Saccharomyces cerevisiae COX7 Cytochrome c oxidase subunit 7, mitochondrial

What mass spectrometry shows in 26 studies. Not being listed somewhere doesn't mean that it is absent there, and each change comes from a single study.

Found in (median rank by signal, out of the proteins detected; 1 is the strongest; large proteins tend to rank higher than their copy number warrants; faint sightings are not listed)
  cultured cells: #1300 of 3500 (15 studies, middle half 970 to 1600)
  meiotic cells: #1700 of 2600 (1 study)

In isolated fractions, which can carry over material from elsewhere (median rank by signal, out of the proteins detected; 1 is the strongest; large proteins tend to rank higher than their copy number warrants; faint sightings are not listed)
  cultured cells, mitochondria: #160 of 2600 (3 studies, 73 to 280)
  cultured cells, nucleus: #420 of 3300 (1 study)

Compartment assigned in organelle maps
  mitochondrion: yeast cells

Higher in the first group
  two-compartment scale-down system with glucose gradients vs single well-mixed chemostat — glucose-limited chemostat cultures of Saccharomyces cerevisiae CEN.PK113-7D — 1.7-fold (n=18)
  2 h glycerol at 37°C vs glucose, wild type — Saccharomyces cerevisiae BY4741 cells — 3.8-fold (n=4)

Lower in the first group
  2 h recovery vs YPE growth, wild type — Saccharomyces cerevisiae cells — 2.2-fold (n=3)
  PMR1 deletion vs wild type — Saccharomyces cerevisiae cells grown on synthetic minimal glucose medium for 24 h — 1.8-fold (n=3)

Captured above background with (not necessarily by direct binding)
  intermembrane space APEX vs no APEX, wild type — streptavidin pull-downs of biotinylated proteins from isolated mitochondria of Saccharomyces cerevisiae — quantified only in WT IMS-APEX (n=4)